Liver lipids of male PPARα-null mice on a Western-style diet

Here the liver lipids come from male mice lacking the fatty acid oxidation regulator PPARα. They were fed a diet based on typical American eating patterns and given sucrose vehicle water. They are the untreated reference for a study of the perfluorinated compound PFOA.

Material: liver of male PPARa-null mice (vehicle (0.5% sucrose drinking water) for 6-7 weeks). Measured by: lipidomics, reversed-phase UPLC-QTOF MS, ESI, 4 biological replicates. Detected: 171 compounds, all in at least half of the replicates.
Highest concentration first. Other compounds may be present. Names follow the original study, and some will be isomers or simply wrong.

PC 36:4; PC 36:2; PC 38:4; TG 16:0_18:1_18:2; TG 18:1_18:1_18:2; TG 18:1_18:1_18:1; TG 18:1_18:2_18:2; TG 16:0_18:2_22:5; TG 16:0_18:1_18:1; TG 16:0_18:2_18:2; PC 16:0_18:1; PC 38:6; CE 16:0; PE 38:4; PC 36:3; PC 36:1; TG 18:2_18:2_18:2 or TG 18:1_18:2_18:3.
PE 38:6; PC 38:5; TG 54:2; PC 40:6; PC 38:3; TG 56:4; TG 58:9; TG 14:0_18:1_18:1; TG 54:4; CE 18:2; TG 56:3; TG 50:1; TG 54:3; TG 52:3; TG 50:3; TG 16:0_18:1_22:5 or TG 18:1_18:1_20:4; TG 16:0_18:0_18:1.
TG 16:0_18:2_18:3; PC 34:3; TG 54:7; TG 56:2; TG 18:1_18:1_22:6; TG 54:5; LPC 16:0; TG 52:2; TG 52:4; TG 56:5; TG 16:0_18:2_22:6; SM 40:1;O2; LPC 18:0; TG 54:1; PE 34:2; TG 52:6; TG 18:0_18:1_20:4.
TG 14:0_18:2_18:2; SM 18:1;O2/24:0; PC 32:1; PC 40:7; TG 53:3; TG 54:6; PE 36:4; CE 18:0; TG 53:2; TG 51:2; TG 58:6; SM 41:1;O2; PC 16:0_16:0; TG 56:6; TG 50:2; TG 51:3; TG 53:4.
TG 12:0_18:1_18:1 or TG 14:0_16:0_18:2; PC 35:2; TG 14:0_16:0_18:1; TG 50:5; TG 52:5; TG 50:0; LPC 18:1; PI 18:0_20:4; LPC 18:2; TG 60:7; PC 37:4; PC 36:5; PC 40:5; PE O-38:5 or PE P-38:4; PC 38:2; LPC 20:4; PC O-34:3.
Cer 18:1;O2/22:0; PC 40:8; TG 48:3; LPE 18:1; SM 34:1;O2; TG 16:0_16:0_16:0; Cer 18:1;O2/24:1; DG 18:1_18:1; Cer 42:1;O2; PE 16:0_18:1; PC 37:2; TG 51:4; PC 39:6; LPC 22:6; PE O-16:0/22:6 or PE P-18:0/20:5; TG 53:5; SM 36:1;O2.
TG 51:1; CE 20:3; CE 20:4; Cer 18:1;O2/24:0; Cer 18:1;O2/23:0; TG 55:5; PC 33:1; SM 42:2;O2; PC 32:2; PC 40:4; PC 35:1; TG 52:0; TG 49:2; PC 30:0; PC 35:4; PC 35:3; TG 48:1.
TG 12:0_16:0_18:2; PC O-16:0_18:1; PC O-38:5; TG 12:0_16:1_18:1; Cer 18:1;O2/16:0; CE 20:5; SM 40:2;O2; TG 49:3; SM 42:1;O2; TG 49:1; TG 46:0; PE P-18:0/22:6; PC O-32:0; CE 18:1; LPC 16:1; SM 39:1;O2; TG 48:0.
PC 33:0; TG 18:0_18:0_18:0; SM 42:3;O2; PC 31:0; SM 41:2;O2; PC 38:1; LPC 20:3; SM 34:0;O2; PC 37:5; HexCer 18:1;O2/22:0; PC 37:3; PC 18:0_18:0; PC P-18:0/22:6; SM 36:0;O2; SM 33:1;O2; TG 47:2; PC O-34:2.
TG 47:1; HexCer 18:1;O2/24:0; PC 42:6; PC O-40:6; TG 49:0; LPC 22:5; TG O-52:2 or TG P-52:1; TG O-52:1 or TG P-52:0; PC P-18:0_22:6; SM 38:2;O2; SM 36:2;O2; Cer 18:1;O2/25:0; SM 35:1;O2; PC O-36:3; TG O-50:1 or TG P-50:0; PC 37:1; SM 32:1;O2.
Cer 18:1;O2/14:0.

Many triacylglycerols, including long polyunsaturated species such as TG 16:0_18:2_22:5, sit near the top beside the main phosphatidylcholines.